Pex10 – Peroxisome biogenesis factor 10, Mus musculus

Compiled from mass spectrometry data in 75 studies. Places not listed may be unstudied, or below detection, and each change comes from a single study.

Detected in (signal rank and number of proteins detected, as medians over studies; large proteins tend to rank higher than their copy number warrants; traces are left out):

- kidney tubules — rank 1500 of 6100 (2 studies, 1300 to 1800)
- anterior presomitic mesoderm — rank 2400 of 7800 (1 study)
- posterior presomitic mesoderm — rank 2500 of 7800 (1 study)
- hepatocytes — rank 2800 of 7100 (2 studies, 2700 to 2900)
- somites — rank 3000 of 7800 (1 study)
- quadriceps muscle — rank 2300 of 4000 (1 study)
- immortalized bone marrow-derived macrophages — rank 3200 of 6300 (1 study)
- primary neurons — rank 3900 of 9200 (1 study)
- immortalized macrophages — rank 2900 of 4900 (1 study)
- spinal cord stem cell cultures — rank 3700 of 7700 (1 study)
- small intestine epithelium — rank 3000 of 4900 (1 study)
- left ventricle — rank 3200 of 5000 (2 studies, 2600 to 3700)
- kidney — rank 3600 of 6600 (11 studies, middle half 3300 to 4100)
- BV-2 cells — rank 3800 of 7100 (2 studies, 3700 to 3900)
- IMG microglial cells — rank 4000 of 7700 (2 studies, 3500 to 4600)
- gonadal white adipocytes — rank 4000 of 7600 (1 study)
- embryonic fibroblasts — rank 3800 of 6500 (2 studies, 2400 to 5200)
- embryonic stem cells — rank 3700 of 6200 (2 studies, 2600 to 4700)
- N9 microglia — rank 3900 of 6300 (1 study)
- RAW264.7 cells — rank 3900 of 6200 (1 study)
- NSC-34 cells — rank 4000 of 6300 (1 study)
- microglia — rank 4300 of 7400 (1 study)
- Neuro-2a cells — rank 4400 of 7200 (2 studies, 3700 to 5000)
- heart — rank 3900 of 5700 (2 studies, 3600 to 4200)
- liver — rank 4200 of 6500 (21 studies, middle half 3800 to 4700)
- mini-oocytes — rank 4100 of 6000 (1 study)
- small intestine — rank 4300 of 6900 (1 study)
- diaphragm — rank 4200 of 6100 (1 study)
- subcutaneous adipose tissue — rank 5200 of 8700 (1 study)
- pancreatic islets — rank 5200 of 8500 (2 studies)
- CD8+ T cells — rank 5000 of 7700 (1 study)
- visceral adipose tissue — rank 5400 of 8700 (1 study)
- spinal cord macrophages — rank 5300 of 8400 (1 study)
- brown adipose tissue — rank 5400 of 7900 (1 study)
- bone marrow-derived macrophages — rank 5400 of 7800 (1 study)
- kidney glomerulus — rank 5900 of 8800 (1 study)

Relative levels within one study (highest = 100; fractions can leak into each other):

- BV-2 cells 100, microglia 6
- kidney 100, liver 84, brain 37

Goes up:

- anti-IgM + anti-CD40 (40 h) vs naive — B cells purified from lymph nodes of adult C57BL/6 mice — quantified only in IgM + CD40 (n=3)
- Compound 27 Elovl1 inhibitor (7 days) vs vehicle — membrane fraction of bone marrow cells from INR leukemic mice co-cultured with bone marrow endothelial cells — 1.5-fold (n=3)
- wild-type C. rodentium-attached cells (6 dpi) vs uninfected — EpCAM+ colonic epithelial cells sorted from distal colon of C57BL/6 mice — 1.6-fold (n=3)
- CRM12 C. rodentium-attached cells (6 dpi) vs uninfected — EpCAM+ colonic epithelial cells sorted from distal colon of C57BL/6 mice — 1.6-fold (n=3)
- wild-type Citrobacter rodentium infection vs uninfected — intestinal epithelial cells isolated from the colon of mice — 1.4-fold (n=2)
- beta-cell Vps41 knockout vs floxed control — pancreatic islets of female mice — 2.1-fold (n=3)
- 24 h 2D culture of primary hepatocytes vs whole liver — primary hepatocytes isolated from liver of adult male C57BL/6NTac mice and 2D-cultured vs liver of adult male C57BL/6NTac mice — quantified only in Cultured 24 h (n=8)
- cold (5 °C) vs thermoneutral (30 °C), 3 weeks — subcutaneous white adipose tissue of male C57BL/6J mice — 1.9-fold (n=5)

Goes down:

- 2iL to serum/LIF for 3 days vs 2iL — mouse E14Tg2a embryonic stem cells — quantified only in 2iL ground state (n=3)
- Pam3CSK4 priming then transfected Kdo2-lipid A vs untreated — immortalized bone-marrow-derived macrophages from mice — quantified only in Untreated (n=3)
- unilateral ureteral obstruction vs sham operation — kidney of adult mice — quantified only in Sham (n=5)
- DEN-induced tumor vs saline-treated liver — mitochondria isolated from liver of adult C3H/HeJ mice — 2.1-fold (n=8)
- hepatocyte Tsc1 knockout with RagA GTP vs wild type — livers of adult female mice after 24 h fasting — 1.5-fold (n=4)
- C26 tumour-bearing cachexia vs PBS control, both vehicle-treated — liver of adult male CD2F1 mice — 1.7-fold (n=4)
- IL-4 (48 h) vs untreated — mouse RAW264.7 macrophage cell line — 2.2-fold (n=3, technical repeats)

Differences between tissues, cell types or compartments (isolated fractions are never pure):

- kidney vs brain — Mus musculus — 2.7-fold higher (n=2)
- nucleus vs whole cell input — mouse neural stem cells — 3-fold lower (n=4)

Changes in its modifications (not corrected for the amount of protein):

- S259 phosphorylation (B1AUE5): norepinephrine (30 min) vs untreated — isolated pancreatic islets of mice — 1.4-fold lower (n=3)